== BAD (Bcl2-associated agonist of cell death), Homo sapiens (entries 1 to 164 of 329) ==

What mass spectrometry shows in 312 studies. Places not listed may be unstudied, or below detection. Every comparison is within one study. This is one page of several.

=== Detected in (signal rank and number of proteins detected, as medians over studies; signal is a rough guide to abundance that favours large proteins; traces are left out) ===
  cultured adipocytes	no. 1300 of 6000 (1 study)
  chorionic villus	no. 430 of 680 (1 study)
  PEO1 cells	no. 1400 of 6300 (1 study)
  LX-2 cells	no. 1500 of 7300 (2 studies, 670 to 2300)
  OV231 cells	no. 1700 of 7200 (1 study)
  glioblastoma primary cells	no. 1300 of 3200 (1 study)
  dermal fibroblasts	no. 2100 of 7100 (2 studies, 1600 to 2600)
  motor cortex	no. 1400 of 3000 (1 study)
  OV81.2 cells	no. 2200 of 7200 (1 study)
  Merkel cell carcinoma xenograft tumor (Homo sapiens with Mus musculus)	no. 2700 of 11000 (1 study)
  BT-474 cells	no. 2400 of 8000 (2 studies, 2300 to 2600)
  colon organoids	no. 2300 of 6800 (1 study)
  skin fibroblasts	no. 2400 of 7300 (2 studies, 1400 to 3300)
  metastatic pancreatic ductal adenocarcinoma tumor	no. 2300 of 7000 (1 study)
  mesangial cells	no. 2300 of 6800 (1 study)
  MFM223 and MDA-MB-231 cells	no. 2400 of 6900 (1 study)
  stem cell-derived islets	no. 2000 of 4700 (1 study)
  VCaP cells	no. 2400 of 6300 (2 studies, 1900 to 3000)
  endothelial colony forming cells	no. 2800 of 8300 (1 study)
  cerebral organoids	no. 2500 of 6500 (2 studies, 2000 to 3000)
  RERF-LC-KJ cells	no. 1800 of 3300 (1 study)
  iPSC-derived retinal pigment epithelium	no. 2800 of 7600 (1 study)
  kidney	no. 2600 of 6400 (1 study)
  proximal tubular epithelial cells	no. 2600 of 6400 (1 study)
  glioma stem cells	no. 3000 of 8500 (2 studies, 2700 to 3400)
  ABC-1 cells	no. 1900 of 3300 (1 study)
  subcutaneous adipose tissue	no. 2300 of 4800 (2 studies, 1600 to 3000)
  bronchial epithelial cells	no. 2500 of 5500 (1 study)
  MM.1S cells	no. 2800 of 6800 (5 studies, 2200 to 5500)
  IMR-90 cells	no. 3000 of 7500 (1 study)
  iPSC-derived midbrain dopaminergic neurons	no. 2900 of 6800 (2 studies, 2500 to 3300)
  bronchial epithelial cells (Homo sapiens with Severe acute respiratory syndrome-related coronavirus)	no. 2600 of 5400 (1 study)
  MDA-MB-231 cells	no. 2800 of 6200 (17 studies, middle half 2000 to 3700)
  PC-3 cells	no. 3000 of 6900 (7 studies, 2000 to 5000)
  melanoma cells	no. 3100 of 7400 (1 study)
  bronchial epithelial cells (Homo sapiens with Severe acute respiratory syndrome coronavirus 2)	no. 2700 of 5400 (1 study)
  trophoblast stem cells	no. 2600 of 5200 (2 studies, 2200 to 3000)
  BLM cells	no. 3300 of 7700 (1 study)
  iPSC-derived astrocytes	no. 3100 of 6900 (3 studies, 2400 to 4900)
  lung endothelial cells	no. 3400 of 8500 (1 study)
  prostate cancer cells	no. 3700 of 9600 (1 study)
  2-cell embryo	no. 2900 of 6100 (1 study)
  cardiac endothelial cells	no. 3500 of 8400 (1 study)
  BeWo b30 cells	no. 2200 of 3400 (1 study)
  kidney endothelial cells	no. 3600 of 8500 (1 study)
  HMC3 cells	no. 3500 of 8100 (2 studies, 2700 to 4300)
  pancreatic cancer cell lines	no. 2300 of 3500 (1 study)
  A431 cells	no. 3500 of 8000 (2 studies, 2300 to 4700)
  valve interstitial cells	no. 3400 of 7600 (1 study)
  T47D cells	no. 3200 of 6400 (2 studies, 2800 to 3500)
  interventricular septum	no. 2900 of 5400 (1 study)
  H1299 cells	no. 3400 of 7500 (2 studies, 2500 to 4400)
  luminal progenitor cells	no. 3000 of 5800 (1 study)
  A549 cells	no. 3400 of 7400 (12 studies, middle half 2800 to 4100)
  kidney tubules	no. 2800 of 5000 (1 study)
  germinal vesicle oocytes	no. 3100 of 6000 (1 study)
  peripheral blood mononuclear cells	no. 3300 of 6600 (1 study)
  A1847 cells	no. 2700 of 4400 (1 study)
  soleus muscle	no. 3100 of 5800 (1 study)
  N/TERT-1 keratinocytes	no. 3400 of 6900 (1 study)
  LPS141 cells	no. 3400 of 6600 (1 study)
  brain organoids (Homo sapiens with Oropouche virus)	no. 3000 of 5200 (1 study)
  ovarian tumor	no. 3700 of 8100 (2 studies, 2600 to 4900)
  EA.hy926 cells	no. 3700 of 7900 (2 studies, 3200 to 4200)
  left ventricle	no. 3300 of 6200 (3 studies, 3100 to 5000)
  BT-549 cells	no. 3500 of 7200 (2 studies, 3200 to 3900)
  pancreatic islets	no. 3000 of 5200 (2 studies, 2000 to 4000)
  U251 cells	no. 3400 of 6600 (2 studies)
  telencephalic organoids	no. 3200 of 5900 (1 study)
  MCF-7 cells	no. 3600 of 7400 (9 studies, middle half 3600 to 4100)
  EBC-1 cells	no. 3500 of 7100 (1 study)
  dermal microvascular endothelial cells	no. 3400 of 6500 (1 study)
  aortic endothelial cells	no. 3900 of 8600 (1 study)
  lung adenocarcinoma cells	no. 3600 of 7100 (2 studies, 2600 to 4500)
  BT40 cells	no. 2900 of 4600 (1 study)
  A549-ACE2 cells	no. 3300 of 6000 (2 studies)
  LGG275 astrocytoma cells	no. 3100 of 5300 (1 study)
  NCI-H2030 cells	no. 3400 of 6200 (1 study)
  bile duct	no. 2900 of 4600 (1 study)
  CD4+ T cells	no. 3800 of 7700 (2 studies, 2500 to 5000)
  cardiac fibroblasts	no. 2700 of 3900 (1 study)
  liver	no. 3300 of 6000 (7 studies, 2300 to 5200)
  hESC-derived organoids	no. 3600 of 7200 (1 study)
  C-28/I2 cells	no. 2700 of 3800 (1 study)
  SK-MEL-147 cells	no. 3800 of 8000 (1 study)
  A549-ACE2 cells (Homo sapiens with Severe acute respiratory syndrome-related coronavirus)	no. 3300 of 5700 (1 study)
  blood outgrowth endothelial cells	no. 3900 of 8300 (1 study)
  nasal epithelium ALI culture (Homo sapiens with Severe acute respiratory syndrome coronavirus 2)	no. 2800 of 4300 (1 study)
  nasal epithelium ALI culture	no. 2800 of 4300 (1 study)
  OVCAR-3 cells	no. 4000 of 8700 (2 studies, 1400 to 6600)
  PNT1A cells	no. 3200 of 5300 (1 study)
  A549-ACE2 cells (Homo sapiens with Severe acute respiratory syndrome coronavirus 2)	no. 3400 of 6000 (2 studies, 3300 to 3400)
  A549-hACE2 cells (Homo sapiens with Severe acute respiratory syndrome coronavirus 2)	no. 3600 of 6700 (1 study)
  liver endothelial cells	no. 4100 of 8400 (1 study)
  NCI-H1975 cells	no. 4000 of 7900 (1 study)
  KURAMOCHI cells	no. 3200 of 5100 (1 study)
  hippocampus	no. 3100 of 4700 (2 studies, 2700 to 3400)
  SW480 cells	no. 3900 of 7400 (6 studies, 1100 to 4800)
  A549-hACE2 cells	no. 3700 of 6700 (1 study)
  NCI-H292 cells	no. 3500 of 6000 (1 study)
  22Rv1 cells	no. 3700 of 6700 (3 studies, 2200 to 5000)
  fibroblasts	no. 3900 of 7500 (2 studies, 3400 to 4500)
  HUVEC	no. 4200 of 8500 (1 study)
  induced hepatocytes	no. 3500 of 5900 (1 study)
  MDA-MB-468 cells	no. 4700 of 11000 (1 study)
  RPE-1 cells	no. 3100 of 4600 (1 study)
  VL-17A cells	no. 3600 of 6100 (1 study)
  LNCaP cells	no. 4100 of 7700 (2 studies)
  HFFF-TERT fibroblasts (Homo sapiens with human cytomegalovirus)	no. 4000 of 7300 (1 study)
  hippocampal graft (Homo sapiens with Mus musculus)	no. 4100 of 7600 (1 study)
  DLD-1 cells	no. 4500 of 9300 (2 studies, 4400 to 4600)
  right atrium	no. 3400 of 5200 (2 studies)
  CA1 region of hippocampus	no. 3400 of 5300 (1 study)
  OVSAHO cells	no. 3300 of 5000 (1 study)
  iPSC-derived dopaminergic neurons	no. 4400 of 8800 (1 study)
  U-87 MG cells	no. 4200 of 7900 (2 studies, 3900 to 4400)
  low-grade serous ovarian carcinoma cell lines	no. 3500 of 5500 (1 study)
  pericytes (Homo sapiens with Severe acute respiratory syndrome coronavirus 2)	no. 3800 of 6500 (1 study)
  QBI-293 cells	no. 4000 of 7000 (1 study)
  mammary xenograft tumor (Homo sapiens with Mus musculus)	no. 4300 of 8100 (1 study)
  SK-N-BE(2) cells	no. 4200 of 7600 (1 study)
  articular chondrocytes	no. 4100 of 7200 (1 study)
  left atrium	no. 3500 of 5300 (1 study)
  pericytes (Homo sapiens with Human immunodeficiency virus 1 with Severe acute respiratory syndrome coronavirus 2)	no. 3900 of 6500 (1 study)
  colon cancer cells	no. 3800 of 6100 (1 study)
  exocrine pancreas	no. 4000 of 6700 (1 study)
  A375 cells	no. 4200 of 7400 (2 studies, 2800 to 5600)
  cortical organoids	no. 3800 of 6100 (1 study)
  esophagus	no. 3800 of 6000 (1 study)
  D283 Med cells	no. 4800 of 9600 (1 study)
  MRC-5 cells (Homo sapiens with Simian adenovirus Y25 with Severe acute respiratory syndrome coronavirus 2)	no. 3800 of 5900 (1 study)
  MRC-5 cells	no. 3800 of 5900 (1 study)
  RCC4 cells	no. 3900 of 6300 (1 study)
  SNU-423 cells	no. 4100 of 6600 (1 study)
  U2OS cells	no. 4500 of 8000 (5 studies, 3200 to 6200)
  ARPE-19 cells	no. 4600 of 8300 (1 study)
  OPM-2 cells	no. 4500 of 8100 (1 study)
  Jurkat cells	no. 4400 of 7500 (5 studies, 3900 to 6100)
  HaCaT cells	no. 4800 of 9000 (2 studies, 4600 to 5000)
  iPSC-derived cardiomyocytes	no. 4100 of 6500 (3 studies, 3000 to 5600)
  brain endothelial cells	no. 4700 of 8500 (1 study)
  KM12C cells	no. 4200 of 6800 (1 study)
  OVCAR-8 cells	no. 4000 of 6000 (1 study)
  mobilized peripheral blood CD34+ cells	no. 4600 of 8300 (1 study)
  AC16 cells	no. 4100 of 6500 (2 studies, 3800 to 4400)
  SW620 cells	no. 4400 of 7300 (2 studies, 3800 to 5000)
  medulloblastoma tumor	no. 4700 of 8300 (1 study)
  SK-MEL-2 cells	no. 4200 of 6600 (1 study)
  leukemic stem/progenitor cells	no. 4600 of 7800 (1 study)
  fibroblasts (Homo sapiens with Murine respirovirus)	no. 4400 of 7300 (1 study)
  MCF10A cells	no. 4500 of 7400 (3 studies, 2900 to 5200)
  medulloblastoma	no. 4600 of 7700 (2 studies, 4500 to 4600)
  CD8+ CAR-T cells	no. 4200 of 6400 (1 study)
  K562 cells	no. 4400 of 7100 (3 studies, 3000 to 5000)
  HCT116 cells	no. 4500 of 7400 (9 studies, middle half 4200 to 5000)
  prefrontal cortex	no. 4800 of 8500 (1 study)
  Hep3B2.1-7 cells	no. 4300 of 6600 (1 study)
  NCI-H660 cells	no. 5100 of 9500 (1 study)
  HAP1 cells	no. 4800 of 8100 (4 studies, 3200 to 5500)
  lung	no. 5300 of 9800 (2 studies, 5100 to 5400)
  BJ-5ta cells	no. 4300 of 6400 (1 study)
  pancreas	no. 4300 of 6400 (1 study)
  HEK293T cells	no. 4400 of 6700 (10 studies, middle half 3400 to 4800)
  MOLT-4 cells	no. 4200 of 6100 (1 study)